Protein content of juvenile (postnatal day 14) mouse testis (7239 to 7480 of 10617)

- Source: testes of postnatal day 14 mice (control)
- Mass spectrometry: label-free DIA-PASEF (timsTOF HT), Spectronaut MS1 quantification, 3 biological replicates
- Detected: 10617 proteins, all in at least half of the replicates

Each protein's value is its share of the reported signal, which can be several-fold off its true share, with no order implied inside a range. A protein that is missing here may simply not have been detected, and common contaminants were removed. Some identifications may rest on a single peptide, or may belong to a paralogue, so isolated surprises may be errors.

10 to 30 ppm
Gene	Accession	Description
2310061I04Rik	B8JJ66	RIKEN cDNA 2310061I04 gene
A1bg	Q19LI2	Alpha-1B-glycoprotein
Abca5	Q8K448	Cholesterol transporter ABCA5
Abhd17a	Q99JW1	Alpha/beta hydrolase domain-containing protein 17A
Actr3b	Q641P0	Actin-related protein 3B
Akr1c13	Q8VC28	Aldo-keto reductase family 1 member C13
Alg1	Q921Q3	Chitobiosyldiphosphodolichol beta-mannosyltransferase
Alkbh8	Q80Y20	tRNA (carboxymethyluridine(34)-5-O)-methyltransferase ALKBH8
Ankrd10	Q99LW0	Ankyrin repeat domain-containing protein 10
Ankrd27	Q3UMR0	Ankyrin repeat domain-containing protein 27
Ap5m1	Q8BJ63	AP-5 complex subunit mu-1
Ap5z1	Q3U829	AP-5 complex subunit zeta-1
Arsb	P50429	Arylsulfatase B
Atp1a3	Q6PIC6	Sodium/potassium-transporting ATPase subunit alpha-3
B3galt4	Q9Z0F0	Beta-1,3-galactosyltransferase 4
Bad	Q3U9H3	Bcl2-associated agonist of cell death
Bap1	Q99PU7	Ubiquitin carboxyl-terminal hydrolase BAP1
Bcl2l1	Q64373	Bcl-2-like protein 1
Bend3	Q6PAL0	BEN domain-containing protein 3
Bnip3l	Q9Z2F7	BCL2/adenovirus E1B 19 kDa protein-interacting protein 3-like
C1ra	Q8CG16	Complement C1r-A subcomponent
C2	P21180	Complement C2
Ca14	Q9WVT6	Carbonic anhydrase 14
Cadm4	Q8R464	Cell adhesion molecule 4
Cbfa2t2	O70374	Protein CBFA2T2
Ccdc172	Q810N9	Coiled-coil domain-containing protein 172
Ccdc86	Q9JJ89	Coiled-coil domain-containing protein 86
Ccdc91	Q9D8L5	Coiled-coil domain-containing protein 91
Ccdc97	Q9DBT3	Coiled-coil domain-containing protein 97
Cd82	P40237	CD82 antigen
Cd9	P40240	CD9 antigen
Cdh1	P09803	Cadherin-1
Cdk13	Q69ZA1	Cyclin-dependent kinase 13
Cdk17	Q8K0D0	Cyclin-dependent kinase 17
Cdk20	Q9JHU3	Cyclin-dependent kinase 20
Cdk2ap1	O35207	Cyclin-dependent kinase 2-associated protein 1
Ces2e	Q8BK48	Pyrethroid hydrolase Ces2e
Chaf1a	Q9QWF0	Chromatin assembly factor 1 subunit A
Chrna10	B2RX82	Cholinergic receptor, nicotinic, alpha polypeptide 10
Cib1	Q9Z0F4	Calcium and integrin-binding protein 1
Cnot6	Q8K3P5	CCR4-NOT transcription complex subunit 6
Col10a1	Q05306	Collagen alpha-1(X) chain
Cox15	Q8BJ03	Heme A synthase COX15
Cox17	P56394	Cytochrome c oxidase copper chaperone
Cpb2	Q9JHH6	Carboxypeptidase B2
Cradd	O88843	Death domain-containing protein CRADD
Cry1	P97784	Cryptochrome-1
Cst9	Q9Z0H6	Cystatin-9
Ct55	Q14BQ3	Cancer/testis antigen 55
Cuedc2	Q9CXX9	CUE domain-containing protein 2
Cwc25	Q9DBF7	Pre-mRNA-splicing factor CWC25 homolog
Ddhd1	E9QQ38	Phospholipase DDHD1
Dgka	O88673	Diacylglycerol kinase alpha
Dgkq	Q6P5E8	Diacylglycerol kinase theta
Dhrsx	Q8VBZ0	Polyprenol dehydrogenase
Dlg4	Q62108	Disks large homolog 4
Dnajc1	Q61712	DnaJ homolog subfamily C member 1
Dnajc16	Q80TN4	DnaJ homolog subfamily C member 16
Dock8	Q8C147	Dedicator of cytokinesis protein 8
Dpy19l4	A2AJQ3	Probable C-mannosyltransferase DPY19L4
DSCC1	Q14AI0	Sister chromatid cohesion protein DCC1
Dstyk	Q6XUX1	Dual serine/threonine and tyrosine protein kinase
Dtx3l	Q3UIR3	E3 ubiquitin-protein ligase DTX3L
Eef1akmt4-Ece2/Eef1akmt4	P0DPD9	EEF1AKMT4-ECE2 readthrough transcript protein
Epcam	Q99JW5	Epithelial cell adhesion molecule
Ephb6	O08644	Ephrin type-B receptor 6
Ergic2	Q9CR89	Endoplasmic reticulum-Golgi intermediate compartment protein 2
Fank1	Q9DAM9	Fibronectin type 3 and ankyrin repeat domains 1 protein
Far1	Q922J9	Fatty acyl-CoA reductase 1
Fbxo4	Q8CHQ0	F-box only protein 4
Fbxw17	Q8CFE8	F-box and WD-40 domain protein 17
Fchsd1	Q6PFY1	F-BAR and double SH3 domains protein 1
Fgd4	Q91ZT5	FYVE, RhoGEF and PH domain-containing protein 4
Fzd2	Q9JIP6	Frizzled-2
Gk	Q64516	Glycerol kinase
Glce	Q9EPS3	D-glucuronyl C5-epimerase
Gm7694	J3QNH8	Predicted gene 7694
Gmnn	O88513	Geminin
Gna12	P27600	Guanine nucleotide-binding protein subunit alpha-12
Gpm6a	P35802	Neuronal membrane glycoprotein M6-a
Gramd3	Q9D2W5	GRAM domain-containing 3
Gulp1	Q8K2A1	PTB domain-containing engulfment adapter protein 1
Hacd2	Q9D3B1	Very-long-chain (3R)-3-hydroxyacyl-CoA dehydratase 2
Hax1	O35387	HCLS1-associated protein X-1
Heatr5b	Q8C547	HEAT repeat-containing protein 5B
Hexd	Q3U4H6	Hexosaminidase D
Hormad2	Q5SQP1	HORMA domain-containing protein 2
Hoxb9	P20615	Homeobox protein Hox-B9
Hoxd8	P23463	Homeobox protein Hox-D8
Hras	Q61411	GTPase HRas
Idua	P48441	Alpha-L-iduronidase
Ifrd1	P19182	Interferon-related developmental regulator 1
Ighv1-11	A0A0A6YWI9	Immunoglobulin heavy variable V1-11
Igkv12-44	A0A140T8M2	Immunoglobulin kappa variable 12-44
Ino80d	Q66JY2	INO80 complex subunit D
Jmjd1c	Q69ZK6	Probable JmjC domain-containing histone demethylation protein 2C
Kank3	Q9Z1P7	KN motif and ankyrin repeat domain-containing protein 3
Kdm4a	Q8BW72	Lysine-specific demethylase 4A
Khnyn	Q80U38	Protein KHNYN
Kifc5b	E9PUA5	Kinesin-like protein
Lage3	Q9CR70	EKC/KEOPS complex subunit Lage3
Lca5	Q80ST9	Lebercilin
Ldhd	Q7TNG8	Probable D-lactate dehydrogenase, mitochondrial
Ldlrap1	Q8C142	Low density lipoprotein receptor adapter protein 1
Limd1	Q9QXD8	LIM domain-containing protein 1
Lin9	Q8C735	Protein lin-9 homolog
Lpcat2	Q8BYI6	Lysophosphatidylcholine acyltransferase 2
Lrif1	Q8CDD9	Ligand-dependent nuclear receptor-interacting factor 1
Mapk13	Q9Z1B7	Mitogen-activated protein kinase 13
Meaf6	Q2VPQ9	Chromatin modification-related protein MEAF6
Med19	Q8C1S0	Mediator of RNA polymerase II transcription subunit 19
Med30	Q9CQI9	Mediator of RNA polymerase II transcription subunit 30
Met	P16056	Hepatocyte growth factor receptor
Mier2	Q3U3N0	Mesoderm induction early response protein 2
Mocs2	F6ZGI7	Molybdopterin synthase sulfur carrier subunit
Mrpl48	Q8JZS9	Large ribosomal subunit protein mL48
Mrpl57	Q9CQF8	Large ribosomal subunit protein mL63
Mrps11	Q9DCA2	Small ribosomal subunit protein uS11m
Mt-Cyb	P00158	Cytochrome b
Mtrf1l	Q8BJU9	Peptide chain release factor 1-like, mitochondrial
Myh4	Q5SX39	Myosin-4
Naaa	Q9D7V9	N-acylethanolamine-hydrolyzing acid amidase
Naaladl2	A0A0N4SUJ3	N-acetylated alpha-linked acidic dipeptidase-like 2
Nbr1	P97432	Next to BRCA1 gene 1 protein
Ncoa6	Q5XJV5	Nuclear receptor coactivator 6
Ndst1	Q3UHN9	Bifunctional heparan sulfate N-deacetylase/N-sulfotransferase 1
Ndufb7	Q9CR61	NADH dehydrogenase [ubiquinone] 1 beta subcomplex subunit 7
Nlgn3	Q8BYM5	Neuroligin-3
Noc4l	Q8BHY2	Nucleolar complex protein 4 homolog
Nol11	Q8BJW5	Nucleolar protein 11
Nr5a2	P45448	Nuclear receptor subfamily 5 group A member 2
Nt5dc2	A0A2I3BR81	5'-nucleotidase domain-containing 2
Nudt15	Q8BG93	Nucleotide triphosphate diphosphatase NUDT15
Olfml1	Q8BSH2	Olfactomedin-like 1
Omt2a	G5E8X8	Oocyte maturation, alpha
Orc2	Q60862	Origin recognition complex subunit 2
P2rx2	Q8K3P1	P2X purinoceptor 2
Pam	P97467	Peptidyl-glycine alpha-amidating monooxygenase
Parl	A0A338P6U4	Presenilins-associated rhomboid-like protein, mitochondrial
Pcbd1	P61458	Pterin-4-alpha-carbinolamine dehydratase
PcgF3	Q8BTQ0	Polycomb group RING finger protein 3
Pcgf5	Q3UK78	Polycomb group RING finger protein 5
Pdrg1	P59048	p53 and DNA damage-regulated protein 1
Phf24	Q80TL4	PHD finger protein 24
Phf6	Q9D4J7	PHD finger protein 6
Pi4k2b	Q8CBQ5	Phosphatidylinositol 4-kinase type 2-beta
Pigu	Q3TAA8	Phosphatidylinositol glycan anchor biosynthesis class U protein
Plekhg3	Q4VAC9	Pleckstrin homology domain-containing family G member 3
Plekhm2	A2ADE0	Pleckstrin homology domain-containing family M member 2
Pnisr	A2AJT4	Arginine/serine-rich protein PNISR
Pnpla6	Q3TRM4	Patatin-like phospholipase domain-containing protein 6
Polr1e	Q8K202	DNA-directed RNA polymerase I subunit RPA49
Polr2k	Q63871	DNA-directed RNA polymerases I, II, and III subunit RPABC4
Polr2m	Q6P6I6	DNA-directed RNA polymerase II subunit GRINL1A
Pop4	Q9CR08	Ribonuclease P protein subunit p29
Ppm1k	Q8BXN7	Protein phosphatase Mn(2+)-dependent 1K
Ppm1l	Q8BHN0	Protein phosphatase 1L
Ppp1r13b	Q62415	Apoptosis-stimulating of p53 protein 1
Ppp1r3d	A2AJW4	Protein phosphatase 1 regulatory subunit
Prkd3	Q8K1Y2	Serine/threonine-protein kinase D3
Prl7a2	O54831	Prolactin-7A2
Prmt6	Q6NZB1	Protein arginine N-methyltransferase 6
Psmg4	P0C7N9	Proteasome assembly chaperone 4
Ptar1	A0A494B9V8	Protein prenyltransferase alpha subunit repeat-containing 1
Ptp4a1	Q63739	Protein tyrosine phosphatase type IVA 1
Q8C4P0	Q8C4P0	Uncharacterized protein KIAA1958 homolog
Q922M7	Q922M7	Ashwin
Qprt	Q91X91	Nicotinate-nucleotide pyrophosphorylase [carboxylating]
Rad51d	O55230	DNA repair protein RAD51 homolog 4
Ranbp17	Q99NF8	Ran-binding protein 17
Rcl1	Q9JJT0	RNA 3'-terminal phosphate cyclase-like protein
Rhox2d	W4VSN9	Reproductive homeobox 2D
Rin3	P59729	Ras and Rab interactor 3
Riok1	Q922Q2	Serine/threonine-protein kinase RIO1
Rlf	A2A7F4	Rearranged L-myc fusion sequence
Rmi1	Q9D4G9	RecQ-mediated genome instability protein 1
Rnf170	Q8CBG9	E3 ubiquitin-protein ligase RNF170
Rpain	Q9CWY9	RPA-interacting protein
Rpp38	A2AJG0	Ribonuclease P protein subunit p38
Sass6	Q80UK7	Spindle assembly abnormal protein 6 homolog
Scnm1	Q8K136	Sodium channel modifier 1
Selenok	Q9JLJ1	Selenoprotein K
Selenow	P63300	Selenoprotein W
Sema4d	O09126	Semaphorin-4D
Semg1	Q8BS30	Semenogelin 1
Setd1b	Q8CFT2	Histone-lysine N-methyltransferase SETD1B
Sirt3	Q8R104	NAD-dependent protein deacetylase sirtuin-3
Slc25a16	Q8C0K5	Solute carrier family 25 member 16
Slc25a25	A2ASZ8	Mitochondrial adenyl nucleotide antiporter SLC25A25
Slc29a1	Q9JIM1	Equilibrative nucleoside transporter 1
Slc9a3r2	A0A0R4IZX2	Na(+)/H(+) exchange regulatory cofactor NHE-RF
Smim1	P0C8K7	Small integral membrane protein 1
Smyd2	Q8R5A0	N-lysine methyltransferase SMYD2
Snx8	Q8CFD4	Sorting nexin-8
Spata13	E9Q3I3	Spermatogenesis-associated protein 13
Spata24	A0A494B8X0	Spermatogenesis-associated protein 24
Spc24	Q9D083	Kinetochore protein Spc24
Spg7	Q3ULF4	Mitochondrial inner membrane m-AAA protease component paraplegin
Sppl2a	Q9JJF9	Signal peptide peptidase-like 2A
Stxbp5	Q8K400	Syntaxin-binding protein 5
Syn1	O88935	Synapsin-1
Sypl	D6RFU9	Synaptophysin-like protein
Tank	P70347	TRAF family member-associated NF-kappa-B activator
Tcf12	Q61286	Transcription factor 12
Tdrd5	Q5VCS6	Tudor domain-containing protein 5
Tet3	Q8BG87	Methylcytosine dioxygenase TET3
Timmdc1	Q8BUY5	Complex I assembly factor TIMMDC1, mitochondrial
Tmem11	Q8BK08	Transmembrane protein 11, mitochondrial
Tmem168	Q91VX9	Transmembrane protein 168
Tmem29	E9PZH0	Transmembrane protein 29
Tmsb4x	P20065	Thymosin beta-4
Trim6	Q8BGE7	Tripartite motif-containing protein 6
Trip4	Q9QXN3	Activating signal cointegrator 1
Trmt13	Q8BYH3	tRNA:m(4)X modification enzyme TRM13 homolog
Tspan31	Q9CQ88	Tetraspanin-31
Ttc28	Q80XJ3	Tetratricopeptide repeat protein 28
Ttc39a	A2ACP1	Tetratricopeptide repeat protein 39A
Tti1	Q91V83	TELO2-interacting protein 1 homolog
Tvp23b	Q9D8T4	Golgi apparatus membrane protein TVP23 homolog B
Ube2c	Q9D1C1	Ubiquitin-conjugating enzyme E2 C
Ubl3	Q9Z2M6	Ubiquitin-like protein 3
Ubxn2b	Q0KL01	UBX domain-containing protein 2B
Ulk1	O70405	Serine/threonine-protein kinase ULK1
Unc13b	Q9Z1N9	Protein unc-13 homolog B
Usp12	Q9D9M2	Ubiquitin carboxyl-terminal hydrolase 12
Vps37c	Q8R105	Vacuolar protein sorting-associated protein 37C
Vrk2	Q8BN21	Serine/threonine-protein kinase VRK2
Wnt6	P22727	Protein Wnt-6
Xpo4	A0A0R4J254	Exportin-4
Yeats2	Q3TUF7	YEATS domain-containing protein 2
Zbtb12	Q9Z150	Zinc finger and BTB domain-containing 12
Zcchc17	Q9ESX4	Zinc finger CCHC domain-containing protein 17
Zcchc4	Q8BKW4	rRNA N(6)-adenosine-methyltransferase ZCCHC4
Zer1	Q80ZJ6	Protein zer-1 homolog
Zfand1	Q8BFR6	AN1-type zinc finger protein 1
Zfp36l2	P23949	mRNA decay activator protein ZFP36L2
Zfp644	E9Q624	Zinc finger protein 644
Zfyve1	Q810J8	Zinc finger FYVE domain-containing protein 1
Zglp1	Q1WG82	GATA-type zinc finger protein 1
Zmym6	Q8BS54	Zinc finger, MYM-type 6
Znf280c	Q6P3Y5	Zinc finger protein 280C
Znf410	Q8BKX7	Zinc finger protein 410